== Rad18 E3 ubiquitin-protein ligase RAD18, Mus musculus ==

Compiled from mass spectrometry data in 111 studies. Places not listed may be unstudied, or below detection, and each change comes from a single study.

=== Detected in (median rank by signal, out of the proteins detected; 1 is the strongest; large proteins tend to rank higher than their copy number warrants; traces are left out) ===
- tendon	#930 of 2300 (1 study)
- round spermatids	#1700 of 7000 (1 study)
- MH22a cells	#1600 of 6300 (1 study)
- immortalized macrophages	#1500 of 4900 (1 study)
- spermatocytes	#2200 of 7000 (1 study)
- NIH-3T3 cells	#2300 of 6200 (4 studies, 1600 to 3000)
- bone marrow inflammatory monocytes	#2400 of 6700 (1 study)
- ML-1 cells	#2500 of 7000 (1 study)
- B16-F10 cells	#2500 of 7400 (1 study)
- spermatogonia	#2300 of 5900 (2 studies, 2200 to 2400)
- gastruloids	#2300 of 5000 (1 study)
- B cells	#3000 of 7500 (1 study)
- J774A.1 cells	#2700 of 5900 (1 study)
- Neuro-2a cells	#3100 of 7200 (2 studies, 2900 to 3300)
- mIMCD-3 cells	#2600 of 5100 (2 studies, 1800 to 3400)
- E0771 cells	#2900 of 6000 (1 study)
- activated CD4+ T cells	#2600 of 4800 (1 study)
- spleen	#3600 of 8300 (2 studies, 2400 to 4800)
- embryonic stem cells	#3200 of 6600 (10 studies, middle half 2300 to 4100)
- blood progenitor cells	#3600 of 8300 (1 study)
- testis	#3400 of 7200 (5 studies, 2800 to 4400)
- preMegE bone marrow progenitors	#2700 of 4200 (1 study)
- cytotoxic T cells	#3400 of 6600 (5 studies, 3000 to 4100)
- hepatoma cells	#3900 of 8600 (1 study)
- Hepa 1-6 cells	#3300 of 6100 (2 studies, 1800 to 4800)
- Th2 cells	#3700 of 7200 (2 studies, 2900 to 4400)
- embryonic fibroblasts	#3600 of 6900 (10 studies, middle half 3300 to 4100)
- Th17 cells	#3400 of 6000 (1 study)
- lymph node T cells	#3700 of 7000 (1 study)
- preCFU-E bone marrow progenitors	#3000 of 4400 (1 study)
- CD8+ T cells	#3800 of 6800 (9 studies, middle half 3400 to 4100)
- T cells	#4000 of 7400 (1 study)
- activated B cells	#4200 of 7800 (2 studies, 4000 to 4300)
- immortalized bone marrow-derived macrophages	#3500 of 5600 (2 studies, 3300 to 3800)
- MEF cells	#3400 of 5100 (1 study)
- CGR8 cells	#3800 of 6000 (1 study)
- N9 microglia	#3900 of 6300 (1 study)
- CD4+ T cells	#4100 of 7100 (4 studies, 3700 to 4600)
- bone marrow	#4300 of 7600 (2 studies, 3600 to 5100)
- RAW264.7 cells	#4000 of 6200 (1 study)
- muscle stem cells	#4200 of 6900 (1 study)
- posterior presomitic mesoderm	#4400 of 7400 (1 study)
- somites	#4600 of 7500 (1 study)
- IMG microglial cells	#4700 of 7700 (2 studies, 4200 to 5200)
- neuroblastoma tumor	#4900 of 8200 (2 studies, 3100 to 6700)
- thymus	#4800 of 8000 (1 study)
- bone marrow-derived macrophages	#4800 of 7800 (1 study)
- pelvis	#4200 of 6100 (1 study)
- anterior presomitic mesoderm	#4700 of 7500 (1 study)
- femur	#4300 of 6200 (1 study)
- mast cells	#4500 of 6600 (1 study)
- hematopoietic progenitor cells	#4500 of 6600 (1 study)
- MIN6 cells	#5800 of 8300 (1 study)

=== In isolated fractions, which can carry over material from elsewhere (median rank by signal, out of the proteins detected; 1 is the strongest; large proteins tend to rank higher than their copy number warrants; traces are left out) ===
- pachytene/diplotene/diakinesis spermatocytes, chromatin	#370 of 2000 (1 study)
- embryonic stem cells, chromatin	#1300 of 7900 (1 study)
- embryonic stem cells, nucleus	#820 of 3100 (1 study)
- embryonic stem cells, nuclear extract	#930 of 3800 (1 study)
- bone marrow, cytoplasm	#1600 of 8000 (1 study)

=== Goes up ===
- activated vs naive [primary B cells from mouse lymph nodes]: 2x (n=3)
- LPS and IL-4 (24 h) vs naive [CD19+ B cells sorted from lymph nodes of adult C57BL/6 mice]: 1.7x (n=3)
- anti-CD40 + IL-4 (40 h) vs naive [B cells purified from lymph nodes of adult C57BL/6 mice]: 2.4x (n=3)
- anti-IgM (40 h) vs naive [B cells purified from lymph nodes of adult C57BL/6 mice]: 3.3x (n=3)
- anti-IgM + anti-CD40 (40 h) vs naive [B cells purified from lymph nodes of adult C57BL/6 mice]: 3.6x (n=3)
- anti-IgM + anti-CD40 + IL-4 (40 h) vs naive [B cells purified from lymph nodes of adult C57BL/6 mice]: 3x (n=3)
- anti-IgM + IL-4 (40 h) vs naive [B cells purified from lymph nodes of adult C57BL/6 mice]: 3.3x (n=3)
- Compound 27 Elovl1 inhibitor (7 days) vs vehicle [membrane fraction of bone marrow cells from INR leukemic mice co-cultured with bone marrow endothelial cells]: 1.8x (n=3)
- CD3/CD28 stimulation for 48 h vs not stimulated, Foxk1 knockout [CD8+ T cells from wild-type mice]: 2.3x (n=4)
- day 3 vs day 0 of reprogramming, wild-type [mouse embryonic fibroblasts and early iPSC colonies during reprogramming with Yamanaka factors]: 2.1x (n=3)
- day 3 vs day 0 of reprogramming, CYLD-deficient [mouse embryonic fibroblasts and early iPSC colonies during reprogramming with Yamanaka factors]: 1.7x (n=3)
- early pachytene vs zygotene spermatocytes [sorted male germ cells from mouse testis]: 1.9x (n=3)

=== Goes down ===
- TLR9 ligand added vs none, in wild-type B cells stimulated with anti-IgM and anti-CD40 [splenic CD23+ B cells from mice, purified and stimulated in vitro]: 1.3x (n=4)
- TLR9 ligand added vs none, in Rock1 knockout B cells stimulated with anti-IgM and anti-CD40 [splenic CD23+ B cells from mice, purified and stimulated in vitro]: 1.4x (n=4)
- 24 h starvation vs untreated [cultured Kras-driven mouse cancer cells (PMXS vector control line)]: 1.4x (n=3)
- CD3/CD28 activation for 48 h vs non-stimulated, empty vector [primary CD4+ T cells from mice transduced with an empty vector]: 1.8x (n=4)
- IgE and IL-4 vs untreated [cultured primary mouse mast cells]: 1.8x (n=4)
- IgE and IL-33 vs untreated [cultured primary mouse mast cells]: 1.5x (n=4)
- IL-4 and IL-33 vs untreated [cultured primary mouse mast cells]: 2.1x (n=4)
- round spermatids vs late diplotene spermatocytes [sorted male germ cells from mouse testis]: 1.6x (n=3)
- 4 weeks vs 1 week of age [spleen of C57BL/6J mice]: 2x (n=10)
- Stra8-Cre Rnu11 (U11 snRNA) knockout vs control [testes of postnatal day 14 mice]: 1.8x (n=3)

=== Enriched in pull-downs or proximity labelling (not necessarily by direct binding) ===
- EdU pulse-chase (2 h) vs DMSO control with 2 h chase [streptavidin pull-downs of EdU-labelled DNA-bound proteins from murine polyomavirus-infected C57 mouse embryonic fibroblasts]: quantified only in Chase EdU (n=5)

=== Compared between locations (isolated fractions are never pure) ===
- nucleus vs whole cell input [mouse neural stem cells]: 3.4x higher (n=4)

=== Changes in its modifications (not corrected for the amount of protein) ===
- S103 phosphorylation (Q9QXK2): MEK inhibitor vs DMSO [mouse Ba/F3 pro-B cells expressing JAK2 V617F]: 6x lower (n=4)
- S103 phosphorylation (Q9QXK2): quizartinib (1.5 h) vs untreated [mouse Ba/F3 cells expressing FLT3-ITD with the insertion in the juxtamembrane domain]: 2.9x lower (n=4)
- S103 phosphorylation (Q9QXK2): quizartinib (24 h) vs untreated [mouse Ba/F3 cells expressing FLT3-ITD with the insertion in the juxtamembrane domain]: 3.5x lower (n=4)
- S103 phosphorylation (Q9QXK2): 4OHT induction of cRAF-ErT2 (2 h) vs non-induced, both with DMSO [Erk1-knockout, Erk2-null mouse embryonic stem cells expressing analogue-sensitive Erk2 Q103A and inducible cRAF-ErT2]: 2x higher (n=3)
- S103 phosphorylation (Q9QXK2): 1-NM-PP1 vs DMSO pretreatment, both with 4OHT induction [Erk1-knockout, Erk2-null mouse embryonic stem cells expressing analogue-sensitive Erk2 Q103A and inducible cRAF-ErT2]: 1.6x lower (n=3)
- S103 phosphorylation (UID126869): 0.1 Gy X-rays vs unirradiated, 4 h after irradiation [mouse IB10 embryonic stem cells]: 1.5x higher (n=6)
- S103 phosphorylation (UID126869): 1 Gy X-rays vs unirradiated, 4 h after irradiation [mouse IB10 embryonic stem cells]: 1.9x higher (n=6)
- S166 phosphorylation (Q9QXK2): human ULK1 re-expression vs vector control, both starved in HBSS [ULK1/ULK2 double knockout mouse embryonic fibroblasts]: 3.1x higher (n=5)
- S485 phosphorylation (Q9QXK2): dexamethasone vs untreated, both insulin-stimulated [mouse 3T3-L1 adipocytes differentiated in culture]: 1.6x higher (n=4)
- S485 phosphorylation (Q9QXK2): TNF vs untreated, both insulin-stimulated [mouse 3T3-L1 adipocytes differentiated in culture]: 2.7x higher (n=4)
- S485 phosphorylation (Q9QXK2): TNF vs untreated, both unstimulated [mouse 3T3-L1 adipocytes differentiated in culture]: 2.5x higher (n=4)
- S99 phosphorylation (Q9QXK2): MEK inhibitor vs DMSO [mouse Ba/F3 pro-B cells expressing JAK2 V617F]: 6.1x lower (n=4)
- S99 phosphorylation (Q9QXK2): quizartinib (24 h) vs untreated [mouse Ba/F3 cells expressing FLT3-ITD with the insertion in the juxtamembrane domain]: 2.9x lower (n=4)
- S99 phosphorylation (Q9QXK2): 4OHT induction of cRAF-ErT2 (2 h) vs non-induced, both with DMSO [Erk1-knockout, Erk2-null mouse embryonic stem cells expressing analogue-sensitive Erk2 Q103A and inducible cRAF-ErT2]: 2x higher (n=3)
- S99 phosphorylation (Q9QXK2): 1-NM-PP1 vs DMSO pretreatment, both with 4OHT induction [Erk1-knockout, Erk2-null mouse embryonic stem cells expressing analogue-sensitive Erk2 Q103A and inducible cRAF-ErT2]: 1.6x lower (n=3)
- S99 phosphorylation (UID126868): 0.1 Gy X-rays vs unirradiated, 4 h after irradiation [mouse IB10 embryonic stem cells]: 1.5x higher (n=6)
- S99 phosphorylation (UID126868): 1 Gy X-rays vs unirradiated, 4 h after irradiation [mouse IB10 embryonic stem cells]: 1.9x higher (n=6)
- S99 phosphorylation (Q9QXK2): Fgfr2 lacking exon 18 overexpression vs GFP [mouse NMuMG mammary epithelial cells stably expressing the indicated construct]: 1.9x lower (n=4)
- S99 phosphorylation (Q9QXK2): Fgfr2 lacking exon 18 fused to Bicc1 vs full-length Fgfr2 fused to Bicc1 [mouse NMuMG mammary epithelial cells stably expressing the indicated construct]: 1.9x lower (n=3)
- S99 and/or S103 phosphorylation (Q9QXK2): insulin stimulation vs no insulin, both untreated [3T3-L1 adipocytes differentiated in culture from fibroblasts]: quantified only in control insulin (n=4)
- S99 and/or S103 phosphorylation (Q9QXK2): JAK2 V617F vs wild-type JAK2, both untreated [mouse Ba/F3 pro-B cells expressing JAK2]: 2.5x higher (n=4)
- S99 and/or S103 phosphorylation (Q9QXK2): 5 min of epiblast-like cell induction vs untreated [mouse embryonic stem cells (E14TG2a) differentiated towards epiblast-like cells]: 5x higher (n=4)
- S99 and/or S103 phosphorylation (Q9QXK2): 30 min of epiblast-like cell induction vs untreated [mouse embryonic stem cells (E14TG2a) differentiated towards epiblast-like cells]: 11x higher (n=4)
- S99 and/or S103 phosphorylation (Q9QXK2): 1 h of epiblast-like cell induction vs untreated [mouse embryonic stem cells (E14TG2a) differentiated towards epiblast-like cells]: 10x higher (n=4)
- S99 and/or S103 phosphorylation (Q9QXK2): 72 h of epiblast-like cell induction vs untreated [mouse embryonic stem cells (E14TG2a) differentiated towards epiblast-like cells]: 3.3x higher (n=4)